Protein composition of the soluble fraction of mouse Neuro-2a neuroblastoma cells (DMSO control) (1 to 419 of 1258)

Neuro-2a mouse neuroblastoma cells were treated with the DMSO solvent alone for 8 hours as the control in a proteasome-inhibition study. The cells were lysed and split into a soluble and an insoluble fraction. The soluble fraction, which holds most cytosolic and solubilized membrane proteins, was gel-separated and analysed by LC-MS/MS, and protein amounts were estimated by iBAQ.

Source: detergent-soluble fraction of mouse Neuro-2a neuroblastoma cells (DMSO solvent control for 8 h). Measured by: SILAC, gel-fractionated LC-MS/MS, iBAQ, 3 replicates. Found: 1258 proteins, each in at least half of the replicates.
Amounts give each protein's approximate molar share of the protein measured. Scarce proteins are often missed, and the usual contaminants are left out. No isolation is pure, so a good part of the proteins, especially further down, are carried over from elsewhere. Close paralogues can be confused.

- Eef1a1 (Elongation factor 1-alpha 1); 3.2%
- Tubb5 (Tubulin beta-5 chain); 2.3%
- Hsp90ab1 (Heat shock protein HSP 90-beta); 2.3%
- Hspa8 (Heat shock cognate 71 kDa protein); 1.9%
- Actg1 (Actin, cytoplasmic 2); 1.9%
- Tuba1c/Tuba8 (Tubulin alpha-1C chain); 1.8%
- Rps9 (Small ribosomal subunit protein uS4); 1.5%
- Ppia (Peptidyl-prolyl cis-trans isomerase A); 1.4%
- Gapdh (Glyceraldehyde-3-phosphate dehydrogenase); 1.2%
- Slc25a4 (ADP/ATP translocase 1); 1%
- Vim (Vimentin); 0.97%
- Hspd1 (60 kDa heat shock protein, mitochondrial); 0.96%
- Eno1 (Alpha-enolase); 0.95%
- Hspe1 (10 kDa heat shock protein, mitochondrial); 0.92%
- Ywhaz (14-3-3 protein zeta/delta); 0.88%
- Ran (GTP-binding nuclear protein Ran); 0.82%
- Rpl35 (Large ribosomal subunit protein uL29); 0.8%
- Mdh2 (Malate dehydrogenase, mitochondrial); 0.76%
- Atp5f1b (ATP synthase F(1) complex catalytic subunit beta, mitochondrial); 0.71%
- Rpl22 (Large ribosomal subunit protein eL22); 0.68%
- Eef2 (Elongation factor 2); 0.68%
- Hmgb2 (High mobility group protein B2); 0.66%
- Cfl1 (Cofilin-1); 0.65%
- Hmgb1 (High mobility group protein B1); 0.63%
- Nme1 (Nucleoside diphosphate kinase A); 0.63%
- Uchl1 (Ubiquitin carboxyl-terminal hydrolase isozyme L1); 0.62%
- Pkm (Pyruvate kinase PKM); 0.62%
- Ldha (L-lactate dehydrogenase A chain); 0.61%
- Rpl38 (Large ribosomal subunit protein eL38); 0.59%
- Rps18 (Small ribosomal subunit protein uS13); 0.57%
- Atp5f1a (ATP synthase F(1) complex subunit alpha, mitochondrial); 0.56%
- Rplp2 (Large ribosomal subunit protein P2); 0.56%
- Mif (Macrophage migration inhibitory factor); 0.53%
- Tagln2 (Transgelin-2); 0.5%
- Rpl7a (Large ribosomal subunit protein eL8); 0.5%
- Cyb5r3 (NADH-cytochrome b5 reductase 3); 0.5%
- Hsp90b1 (Endoplasmin); 0.5%
- Rps25 (Small ribosomal subunit protein eS25); 0.5%
- Prph (Peripherin); 0.49%
- Hspa5 (Endoplasmic reticulum chaperone BiP); 0.48%
- Rpl13 (Large ribosomal subunit protein eL13); 0.47%
- Rps16 (Small ribosomal subunit protein uS9); 0.45%
- Rpl27 (Large ribosomal subunit protein eL27); 0.44%
- Hsp90aa1 (Heat shock protein HSP 90-alpha); 0.44%
- Rpl14 (Large ribosomal subunit protein eL14); 0.44%
- Rps13 (Small ribosomal subunit protein uS15); 0.43%
- Prdx1 (Peroxiredoxin-1); 0.42%
- Rps7 (Small ribosomal subunit protein eS7); 0.42%
- Rpl18 (Large ribosomal subunit protein eL18); 0.42%
- Rps20 (Small ribosomal subunit protein uS10); 0.41%
- Rps14 (Small ribosomal subunit protein uS11); 0.4%
- Rpsa (Small ribosomal subunit protein uS2); 0.39%
- Pdia3 (Protein disulfide-isomerase A3); 0.39%
- Rpl7 (Large ribosomal subunit protein uL30); 0.39%
- Rpl4 (Large ribosomal subunit protein uL4); 0.38%
- Npm1 (Nucleophosmin); 0.37%
- Ncl (Nucleolin); 0.37%
- Pfn1 (Profilin-1); 0.36%
- Aco2 (Aconitate hydratase, mitochondrial); 0.36%
- Rps10 (Small ribosomal subunit protein eS10); 0.35%
- Tpt1 (Translationally-controlled tumor protein); 0.35%
- Rps8 (Small ribosomal subunit protein eS8); 0.34%
- Hspa9 (Stress-70 protein, mitochondrial); 0.34%
- Rpl21 (Large ribosomal subunit protein eL21); 0.34%
- Rpl31 (Large ribosomal subunit protein eL31); 0.33%
- Rps15a (Small ribosomal subunit protein uS8); 0.33%
- Nap1l1 (Nucleosome assembly protein 1-like 1); 0.33%
- Rps6 (Small ribosomal subunit protein eS6); 0.33%
- Rplp1 (Large ribosomal subunit protein P1); 0.33%
- Rps3 (Small ribosomal subunit protein uS3); 0.33%
- Rps17 (Small ribosomal subunit protein eS17); 0.32%
- Phgdh (D-3-phosphoglycerate dehydrogenase); 0.32%
- Arf3/Arf1/Arf2 (ADP-ribosylation factor 3); 0.32%
- Aldoa (Fructose-bisphosphate aldolase A); 0.3%
- Rpl24 (Large ribosomal subunit protein eL24); 0.3%
- Pdia6 (Protein disulfide-isomerase A6); 0.3%
- Eif5a (Eukaryotic translation initiation factor 5A-1); 0.3%
- Prdx2 (Peroxiredoxin-2); 0.3%
- Got2 (Aspartate aminotransferase, mitochondrial); 0.29%
- Ptma (Prothymosin alpha); 0.29%
- Rps4x (Small ribosomal subunit protein eS4); 0.29%
- Rpl23a (Large ribosomal subunit protein uL23); 0.29%
- Sod1 (Superoxide dismutase [Cu-Zn]); 0.28%
- Cs (Citrate synthase, mitochondrial); 0.28%
- Rps3a (Small ribosomal subunit protein eS1); 0.28%
- Arhgdia (Rho GDP-dissociation inhibitor 1); 0.28%
- Rpl8 (Large ribosomal subunit protein uL2); 0.28%, found in 2 of 3
- Lgals1 (Galectin-1); 0.28%
- Prdx6 (Peroxiredoxin-6); 0.27%
- Rpl26 (Large ribosomal subunit protein uL24); 0.27%
- Cct8 (T-complex protein 1 subunit theta); 0.27%
- Cct6a (T-complex protein 1 subunit zeta); 0.27%
- Rpl12 (Large ribosomal subunit protein uL11); 0.26%
- Atp5po (ATP synthase peripheral stalk subunit OSCP, mitochondrial); 0.26%
- Eif4a1 (Eukaryotic initiation factor 4A-I); 0.26%
- Cct2 (T-complex protein 1 subunit beta); 0.26%
- Rpl6 (Large ribosomal subunit protein eL6); 0.26%
- P4hb (Protein disulfide-isomerase); 0.25%
- Stmn1 (Stathmin); 0.25%
- Rplp0 (Large ribosomal subunit protein uL10); 0.25%
- Vdac1 (Non-selective voltage-gated ion channel VDAC1); 0.25%
- H1-2/H1-3 (Histone H1.2); 0.25%
- Rps19 (Small ribosomal subunit protein eS19); 0.25%
- Asns (Asparagine synthetase [glutamine-hydrolyzing]); 0.24%
- St13 (Hsc70-interacting protein); 0.24%
- Rps26 (Small ribosomal subunit protein eS26); 0.24%
- Rps28 (Small ribosomal subunit protein eS28); 0.24%
- Phb2 (Prohibitin-2); 0.23%
- Gstp1/Gstp2 (Glutathione S-transferase P 1); 0.23%
- Ppib (Peptidyl-prolyl cis-trans isomerase B); 0.23%
- Rpl10a (Large ribosomal subunit protein uL1); 0.23%
- Cct3 (T-complex protein 1 subunit gamma); 0.22%
- Rpl34 (Large ribosomal subunit protein eL34); 0.22%
- Fau (Ubiquitin-like FUBI-ribosomal protein eS30 fusion protein); 0.22%
- Pgam1 (Phosphoglycerate mutase 1); 0.22%
- Atp5mf (ATP synthase F(0) complex subunit f, mitochondrial); 0.22%
- Calr (Calreticulin); 0.22%
- Hnrnpk (Heterogeneous nuclear ribonucleoprotein K); 0.22%
- Prdx4 (Peroxiredoxin-4); 0.22%
- Rps2 (Small ribosomal subunit protein uS5); 0.21%
- Mtco2 (Cytochrome c oxidase subunit 2); 0.21%
- Rpl11 (Large ribosomal subunit protein uL5); 0.21%
- Ube2l3 (Ubiquitin-conjugating enzyme E2 L3); 0.21%
- Vcp (Transitional endoplasmic reticulum ATPase); 0.21%
- Acly (ATP-citrate synthase); 0.21%
- Rpl5 (Large ribosomal subunit protein uL18); 0.21%
- H2bc7/H2bc14/H2bc3/… (Histone H2B type 1-F/J/L); 0.2%
- Rps24 (Small ribosomal subunit protein eS24); 0.2%
- Hist2h2aa1/H2ac20/H2ax/… (Histone H2A type 2-A); 0.2%
- Iap (IgE-binding protein); 0.2%
- Ftl1 (Ferritin light chain 1); 0.2%
- Actc1/Acta2/Actg2/… (Actin, alpha cardiac muscle 1); 0.2%
- Tcp1 (T-complex protein 1 subunit alpha); 0.2%
- Rack1 (Small ribosomal subunit protein RACK1); 0.2%
- Tubb3 (Tubulin beta-3 chain); 0.2%
- Rpl23 (Large ribosomal subunit protein uL14); 0.2%
- Cct7 (T-complex protein 1 subunit eta); 0.2%
- Tpi1 (Triosephosphate isomerase); 0.2%
- Cacybp (Calcyclin-binding protein); 0.2%
- Rpl19 (Large ribosomal subunit protein eL19); 0.2%
- Cct4 (T-complex protein 1 subunit delta); 0.2%
- Slc25a5 (ADP/ATP translocase 2); 0.2%
- Pebp1 (Phosphatidylethanolamine-binding protein 1); 0.2%
- Tkt (Transketolase); 0.19%
- Stip1 (Stress-induced-phosphoprotein 1); 0.19%
- Eef1g (Elongation factor 1-gamma); 0.19%
- Set (Protein SET); 0.19%
- Mdh1 (Malate dehydrogenase, cytoplasmic); 0.19%
- Txn (Thioredoxin); 0.19%
- Rpl36 (Large ribosomal subunit protein eL36); 0.19%, found in 2 of 3
- Cyb5b (Cytochrome b5 type B); 0.18%
- Rps27 (Small ribosomal subunit protein eS27); 0.18%
- Cct5 (T-complex protein 1 subunit epsilon); 0.18%
- Phb1 (Prohibitin 1); 0.18%
- Pgk1 (Phosphoglycerate kinase 1); 0.17%
- Rps23 (Small ribosomal subunit protein uS12); 0.17%
- Aprt (Adenine phosphoribosyltransferase); 0.17%
- Atp5f1c (ATP synthase F(1) complex subunit gamma, mitochondrial); 0.16%
- Rpl13a (Large ribosomal subunit protein uL13); 0.16%
- Rpl30 (Large ribosomal subunit protein eL30); 0.16%
- H1-5 (Histone H1.5); 0.16%
- Ganab (Neutral alpha-glucosidase AB); 0.16%
- Aars1 (Alanine--tRNA ligase, cytoplasmic); 0.16%
- Snrpd3 (Small nuclear ribonucleoprotein Sm D3); 0.16%
- Hint1 (Adenosine 5'-monophosphoramidase HINT1); 0.16%
- Pa2g4 (Proliferation-associated protein 2G4); 0.16%
- Rpl3 (Large ribosomal subunit protein uL3); 0.16%
- Eef1b (Elongation factor 1-beta); 0.16%
- Rpl27a (Large ribosomal subunit protein uL15); 0.15%
- Rpl17 (Large ribosomal subunit protein uL22); 0.15%
- Rap1b/Rap1a (Ras-related protein Rap-1b); 0.15%
- Canx (Calnexin); 0.15%
- Cycs (Cytochrome c, somatic); 0.15%
- Lrrc59 (Leucine-rich repeat-containing protein 59); 0.15%
- Mest (Mesoderm-specific transcript protein); 0.15%
- Atp5f1d (ATP synthase F(1) complex subunit delta, mitochondrial); 0.15%
- Dpysl3 (Dihydropyrimidinase-related protein 3); 0.15%
- Map1lc3b/Map1lc3a (Microtubule-associated protein 1 light chain 3 beta); 0.15%
- Rps12 (Small ribosomal subunit protein eS12); 0.15%
- Slc25a3 (Solute carrier family 25 member 3); 0.15%
- Hnrnpa1 (Heterogeneous nuclear ribonucleoprotein A1); 0.14%
- Ube2n (Ubiquitin-conjugating enzyme E2 N); 0.14%
- Psma7 (Proteasome subunit alpha type-7); 0.14%
- Myl6 (Myosin light polypeptide 6); 0.14%
- Psat1 (Phosphoserine aminotransferase); 0.14%
- Atp5me (ATP synthase F(0) complex subunit e, mitochondrial); 0.13%
- Ywhag (14-3-3 protein gamma); 0.13%
- Rpl10/Rpl10l (Large ribosomal subunit protein uL16); 0.13%
- Rps11 (Small ribosomal subunit protein uS17); 0.13%
- Sars1 (Serine--tRNA ligase, cytoplasmic); 0.13%
- Fabp5 (Fatty acid-binding protein 5); 0.13%
- Kpnb1 (Importin subunit beta-1); 0.13%
- Hnrnpu (Heterogeneous nuclear ribonucleoprotein U); 0.13%
- Hyou1 (Hypoxia up-regulated protein 1); 0.13%
- Slc3a2 (Amino acid transporter heavy chain SLC3A2); 0.13%
- Rpl9 (Large ribosomal subunit protein uL6); 0.12%
- Ndufa4 (Cytochrome c oxidase subunit NDUFA4); 0.12%
- Rbm3 (RNA-binding protein 3); 0.12%
- Ak2 (Adenylate kinase 2, mitochondrial); 0.12%
- H4c1 (Histone H4); 0.12%
- Rab7a (Ras-related protein Rab-7a); 0.12%
- Rpl28 (Large ribosomal subunit protein eL28); 0.12%
- Snd1 (Staphylococcal nuclease domain-containing protein 1); 0.12%
- Gars1 (Glycine--tRNA ligase); 0.12%
- Ddx39b/Ddx39a (Spliceosome RNA helicase Ddx39b); 0.12%
- Rpl15 (Large ribosomal subunit protein eL15); 0.12%
- Anxa5 (Annexin A5); 0.12%
- Gpi (Glucose-6-phosphate isomerase); 0.12%
- Myh9 (Myosin-9); 0.12%
- Rps21 (Small ribosomal subunit protein eS21); 0.12%, found in 2 of 3
- Snrpe (Small nuclear ribonucleoprotein E); 0.12%
- Rpl35a (Large ribosomal subunit protein eL33); 0.12%
- Ranbp1 (Ran-specific GTPase-activating protein); 0.12%
- Ddx5 (Probable ATP-dependent RNA helicase DDX5); 0.12%
- Psma5 (Proteasome subunit alpha type-5); 0.12%
- Uba1 (Ubiquitin-like modifier-activating enzyme 1); 0.12%
- Srm (Spermidine synthase); 0.12%
- S100a6 (Protein S100-A6); 0.12%, found in 2 of 3
- Cisd1 (CDGSH iron-sulfur domain-containing protein 1); 0.12%
- Rab6a/Rab6b (Ras-related protein Rab-6A); 0.11%
- Sumo2 (Small ubiquitin-related modifier 2); 0.11%
- Tubb4b (Tubulin beta-4B chain); 0.11%
- Ptbp1 (Polypyrimidine tract-binding protein 1); 0.11%
- Rpn1 (Dolichyl-diphosphooligosaccharide--protein glycosyltransferase subunit 1); 0.11%
- Cox4i1 (Cytochrome c oxidase subunit 4 isoform 1, mitochondrial); 0.11%
- Rpl18a (Large ribosomal subunit protein eL20); 0.11%
- Snrpd1 (Small nuclear ribonucleoprotein Sm D1); 0.11%
- Fh (Fumarate hydratase, mitochondrial); 0.11%
- Rab11b (Ras-related protein Rab-11B); 0.11%
- Pabpc1 (Polyadenylate-binding protein 1); 0.11%
- Hnrnpab (Heterogeneous nuclear ribonucleoprotein A/B); 0.1%
- Gdi2 (Rab GDP dissociation inhibitor beta); 0.1%
- Btf3 (Transcription factor BTF3); 0.1%
- H1-1 (Histone H1.1); 0.1%
- Vars1 (Valine--tRNA ligase); 0.1%
- Psmb2 (Proteasome subunit beta type-2); 0.1%
- Atic (Bifunctional purine biosynthesis protein ATIC); 0.1%
- Hnrnpf (Heterogeneous nuclear ribonucleoprotein F); 0.1%
- Hnrnpa2b1 (Heterogeneous nuclear ribonucleoproteins A2/B1); 0.099%
- Uqcrc1 (Cytochrome b-c1 complex subunit 1, mitochondrial); 0.098%
- Ubc/Ubb/Rps27a/… (Polyubiquitin-C); 0.098%
- Hsph1 (Heat shock protein 105 kDa); 0.098%
- Rps15 (Small ribosomal subunit protein uS19); 0.097%
- Rab1a (Ras-related protein Rab-1A); 0.096%
- Eef1d (Elongation factor 1-delta); 0.096%
- Rps5 (Small ribosomal subunit protein uS7); 0.095%
- Psmb3 (Proteasome subunit beta type-3); 0.093%
- Eif1 (Eukaryotic translation initiation factor 1); 0.093%
- H1-0 (Histone H1.0); 0.093%, found in 2 of 3
- Etfb (Electron transfer flavoprotein subunit beta); 0.093%
- Psmb1 (Proteasome subunit beta type-1); 0.092%
- Rpl32 (Large ribosomal subunit protein eL32); 0.089%
- Rps29 (Small ribosomal subunit protein uS14); 0.088%, found in 2 of 3
- Ppa1 (Inorganic pyrophosphatase); 0.086%
- Psma2 (Proteasome subunit alpha type-2); 0.086%
- Fkbp2 (Peptidyl-prolyl cis-trans isomerase FKBP2); 0.085%
- Eprs1 (Bifunctional glutamate/proline--tRNA ligase); 0.085%
- Akr1b1 (Aldo-keto reductase family 1 member B1); 0.084%
- Tmsb10 (Thymosin beta-10); 0.084%, found in 2 of 3
- Fkbp4 (Peptidyl-prolyl cis-trans isomerase FKBP4); 0.084%
- Erh (Enhancer of rudimentary homolog); 0.083%
- Park7 (Parkinson disease protein 7 homolog); 0.083%
- Pcbp1 (Poly(rC)-binding protein 1); 0.083%
- Psma6 (Proteasome subunit alpha type-6); 0.082%
- Cltc (Clathrin heavy chain 1); 0.082%
- Atp5mg (ATP synthase F(0) complex subunit g, mitochondrial); 0.082%
- Acot7 (Cytosolic acyl coenzyme A thioester hydrolase); 0.081%
- Vdac2 (Non-selective voltage-gated ion channel VDAC2); 0.081%
- Dad1 (Dolichyl-diphosphooligosaccharide--protein glycosyltransferase subunit DAD1); 0.081%
- Sod2 (Superoxide dismutase [Mn], mitochondrial); 0.081%
- Vamp3 (Vesicle-associated membrane protein 3); 0.081%
- Fscn1 (Fascin); 0.081%
- Mthfd2 (Bifunctional methylenetetrahydrofolate dehydrogenase/cyclohydrolase, mitochondrial); 0.081%
- Nme2 (Nucleoside diphosphate kinase B); 0.081%
- Pgd (6-phosphogluconate dehydrogenase, decarboxylating); 0.08%
- Sub1 (Activated RNA polymerase II transcriptional coactivator p15); 0.08%, found in 2 of 3
- Tpm3 (Tropomyosin alpha-3 chain); 0.08%
- Tardbp (TAR DNA-binding protein 43); 0.08%
- Rpn2 (Dolichyl-diphosphooligosaccharide--protein glycosyltransferase subunit 2); 0.08%
- Etfa (Electron transfer flavoprotein subunit alpha, mitochondrial); 0.08%
- H1-4 (Histone H1.4); 0.08%
- Ube2d2 (Ubiquitin-conjugating enzyme E2 D2); 0.079%, found in 2 of 3
- Ass1 (Argininosuccinate synthase); 0.079%
- Uqcrc2 (Cytochrome b-c1 complex subunit 2, mitochondrial); 0.079%
- Fkbp1a (Peptidyl-prolyl cis-trans isomerase FKBP1A); 0.078%
- Nutf2 (Nuclear transport factor 2); 0.078%
- Mrpl12 (Large ribosomal subunit protein bL12m); 0.076%
- Nudc (Nuclear migration protein nudC); 0.076%
- Rpl36a (Large ribosomal subunit protein eL42); 0.075%, found in 2 of 3
- Sar1b (Small COPII coat GTPase SAR1B); 0.075%
- Vdac3 (Non-selective voltage-gated ion channel VDAC3); 0.075%
- Psma1 (Proteasome subunit alpha type-1); 0.074%
- Rac1/Rac2 (Ras-related C3 botulinum toxin substrate 1); 0.074%
- Ssr4 (Translocon-associated protein subunit delta); 0.073%
- Tsn (Translin); 0.072%
- Arpc4 (Actin-related protein 2/3 complex subunit 4); 0.072%
- Prdx3 (Thioredoxin-dependent peroxide reductase, mitochondrial); 0.071%
- Srsf2 (Serine/arginine-rich splicing factor 2); 0.071%
- Anp32b (Acidic leucine-rich nuclear phosphoprotein 32 family member B); 0.071%
- Anp32a (Acidic leucine-rich nuclear phosphoprotein 32 family member A); 0.071%
- Rbbp7 (Histone-binding protein RBBP7); 0.07%
- Ywhaq (14-3-3 protein theta); 0.07%
- Sh3bgrl3 (SH3 domain-binding glutamic acid-rich-like protein 3); 0.069%, found in 2 of 3
- Ptges3 (Prostaglandin E synthase 3); 0.069%
- Ube2v2/Ube2v1 (Ubiquitin-conjugating enzyme E2 variant 2); 0.069%
- Ipo5 (Importin-5); 0.069%
- Sfpq (Splicing factor, proline- and glutamine-rich); 0.069%
- Tbca (Tubulin-specific chaperone A); 0.068%
- Capza2 (F-actin-capping protein subunit alpha-2); 0.068%
- Ctsd (Cathepsin D); 0.067%
- Pafah1b2 (Platelet-activating factor acetylhydrolase IB subunit alpha2); 0.067%
- Myl12b/Myl9 (Myosin regulatory light chain 12B); 0.067%, found in 2 of 3
- Rpl29 (Large ribosomal subunit protein eL29); 0.066%, found in 2 of 3
- Rab5c (Ras-related protein Rab-5C); 0.065%
- Otub1 (Ubiquitin thioesterase OTUB1); 0.065%
- Ywhah (14-3-3 protein eta); 0.065%
- Atp5pd (ATP synthase peripheral stalk subunit d, mitochondrial); 0.064%
- Vapa (Vesicle-associated membrane protein-associated protein A); 0.064%
- Mybbp1a (Myb-binding protein 1A); 0.064%
- Pfdn2 (Prefoldin subunit 2); 0.064%
- Idh3a (Isocitrate dehydrogenase [NAD] subunit alpha, mitochondrial); 0.063%
- Uqcrq (Cytochrome b-c1 complex subunit 8); 0.063%
- Snrpd2 (Small nuclear ribonucleoprotein Sm D2); 0.062%
- Eif3a (Eukaryotic translation initiation factor 3 subunit A); 0.062%
- Aldh18a1 (Delta-1-pyrroline-5-carboxylate synthase); 0.062%
- Cand1 (Cullin-associated NEDD8-dissociated protein 1); 0.061%
- Fasn (Fatty acid synthase); 0.06%
- Ahsa1 (Activator of 90 kDa heat shock protein ATPase homolog 1); 0.06%
- Ppp2r1a (Serine/threonine-protein phosphatase 2A 65 kDa regulatory subunit A alpha isoform); 0.06%
- Timm13 (Mitochondrial import inner membrane translocase subunit Tim13); 0.06%
- Psma3 (Proteasome subunit alpha type-3); 0.06%
- Psme3 (Proteasome activator complex subunit 3); 0.059%
- Fkbp3 (Peptidyl-prolyl cis-trans isomerase FKBP3); 0.059%
- Alad (Delta-aminolevulinic acid dehydratase); 0.058%
- Tubb2b (Tubulin beta-2B chain); 0.058%
- Arl8b (ADP-ribosylation factor-like protein 8B); 0.058%
- Cotl1 (Coactosin-like protein); 0.057%
- Mtpn (Myotrophin); 0.057%
- Cstb (Cystatin-B); 0.057%
- Map1b (Microtubule-associated protein 1B); 0.056%
- Ywhab (14-3-3 protein beta/alpha); 0.056%
- Atp5pb (ATP synthase peripheral stalk subunit b, mitochondrial); 0.056%
- Dcakd (Dephospho-CoA kinase domain-containing protein); 0.056%
- Lonp1 (Lon protease homolog, mitochondrial); 0.056%
- Gnb2/Gnb4 (Guanine nucleotide-binding protein G(I)/G(S)/G(T) subunit beta-2); 0.056%
- Srsf3 (Serine/arginine-rich splicing factor 3); 0.055%
- Dbi (Acyl-CoA-binding protein); 0.055%
- Hspa4 (Heat shock 70 kDa protein 4); 0.055%
- Nono (Non-POU domain-containing octamer-binding protein); 0.055%
- Rcc2 (Protein RCC2); 0.054%
- Psmb4 (Proteasome subunit beta type-4); 0.054%
- Xpo1 (Exportin-1); 0.054%
- Atp5mk (ATP synthase F(0) complex subunit k, mitochondrial); 0.054%
- Snrpg (Small nuclear ribonucleoprotein G); 0.053%
- Elob (Elongin-B); 0.053%
- Lrpprc (Leucine-rich PPR motif-containing protein, mitochondrial); 0.053%
- Mthfd1l (Monofunctional C1-tetrahydrofolate synthase, mitochondrial); 0.053%
- Pdia4 (Protein disulfide-isomerase A4); 0.052%
- Uggt1 (UDP-glucose:glycoprotein glucosyltransferase 1); 0.052%
- Rdx (Radixin); 0.052%
- Psph (Phosphoserine phosphatase); 0.052%
- Arl6ip5 (PRA1 family protein 3); 0.051%
- Psmb5 (Proteasome subunit beta type-5); 0.051%
- Atp6v1e1 (V-type proton ATPase subunit E 1); 0.05%
- Flna (Filamin-A); 0.05%
- Pfdn1 (Prefoldin subunit 1); 0.048%
- Cox6c (Cytochrome c oxidase subunit 6C); 0.048%
- Ogdh (2-oxoglutarate dehydrogenase complex component E1); 0.048%
- Vat1l (Synaptic vesicle membrane protein VAT-1 homolog-like); 0.048%
- Idh2 (Isocitrate dehydrogenase [NADP], mitochondrial); 0.048%
- Eif1ax/Eif1a (Eukaryotic translation initiation factor 1A, X-chromosomal); 0.047%
- Abca8b (ABC-type organic anion transporter ABCA8B); 0.047%
- Anxa2 (Annexin A2); 0.047%
- Kars1 (Lysine--tRNA ligase); 0.046%
- Atp6v1g1 (V-type proton ATPase subunit G 1); 0.046%, found in 2 of 3
- Rpl37a (Large ribosomal subunit protein eL43); 0.046%
- Sec22b (Vesicle-trafficking protein SEC22b); 0.046%
- Nudt21 (Cleavage and polyadenylation specificity factor subunit 5); 0.046%
- Sccpdh (Saccharopine dehydrogenase-like oxidoreductase); 0.045%
- Cox5a (Cytochrome c oxidase subunit 5A, mitochondrial); 0.045%
- Suclg1 (Succinate--CoA ligase [ADP/GDP-forming] subunit alpha, mitochondrial); 0.045%
- Ssr1 (Translocon-associated protein subunit alpha); 0.045%
- Ipo7 (Importin-7); 0.044%
- Nars1 (Asparagine--tRNA ligase, cytoplasmic); 0.044%
- Uqcrb (Cytochrome b-c1 complex subunit 7); 0.043%
- Erp29 (Endoplasmic reticulum resident protein 29); 0.043%
- Ube2k (Ubiquitin-conjugating enzyme E2 K); 0.043%
- Hsd17b10 (3-hydroxyacyl-CoA dehydrogenase type-2); 0.043%
- Tpp2 (Tripeptidyl-peptidase 2); 0.042%
- Acp1 (Low molecular weight phosphotyrosine protein phosphatase); 0.042%
- Yars1 (Tyrosine--tRNA ligase, cytoplasmic); 0.042%
- Pcbp2 (Poly(rC)-binding protein 2); 0.041%
- Mthfd1 (C-1-tetrahydrofolate synthase, cytoplasmic); 0.041%
- Sec61b (Protein transport protein Sec61 subunit beta); 0.041%, found in 2 of 3
- Tmed10 (Transmembrane emp24 domain-containing protein 10); 0.041%
- Eif3b (Eukaryotic translation initiation factor 3 subunit B); 0.041%
- Clic1 (Chloride intracellular channel protein 1); 0.041%
- Lsm3 (U6 snRNA-associated Sm-like protein LSm3); 0.041%, found in 2 of 3
- Rhoa (Transforming protein RhoA); 0.04%
- H3-5/H3c1/H3c2/… (Histone H3.3C); 0.04%
- Pdcd5 (Programmed cell death protein 5); 0.04%
- Srsf7 (Serine/arginine-rich splicing factor 7); 0.04%
- Hnrnpm (Heterogeneous nuclear ribonucleoprotein M); 0.039%
- Fdps (Farnesyl pyrophosphate synthase); 0.039%
- Got1 (Aspartate aminotransferase, cytoplasmic); 0.039%
- Ube2i (SUMO-conjugating enzyme UBC9); 0.039%, found in 2 of 3
- Bcat1 (Branched-chain-amino-acid aminotransferase, cytosolic); 0.039%
- Eif3f (Eukaryotic translation initiation factor 3 subunit F); 0.038%
- Anxa6 (Annexin A6); 0.038%
- Srsf1 (Serine/arginine-rich splicing factor 1); 0.037%
- Prps1/Prps2 (Ribose-phosphate pyrophosphokinase 1); 0.037%
- Eif4h (Eukaryotic translation initiation factor 4H); 0.037%
- Actr1a (Alpha-centractin); 0.036%
- Acsl4 (Long-chain-fatty-acid--CoA ligase 4); 0.036%
- Psme2 (Proteasome activator complex subunit 2); 0.036%
- Acat1 (Acetyl-CoA acetyltransferase, mitochondrial); 0.036%
- Trmt112 (Multifunctional methyltransferase subunit TRM112-like protein); 0.036%
- Pgrmc1 (Membrane-associated progesterone receptor component 1); 0.036%
- Iqgap1 (Ras GTPase-activating-like protein IQGAP1); 0.035%

Translation elongation factor EEF1A1, tubulins, HSP90 and HSC70 are at the top, followed by many ribosomal proteins and glycolytic enzymes. Mitochondrial proteins such as the ADP/ATP translocase, HSP60 and ATP synthase subunits are also prominent, so organelle membranes were at least partly solubilized. Histones rank much lower than in whole-cell lysate, as expected once chromatin is removed.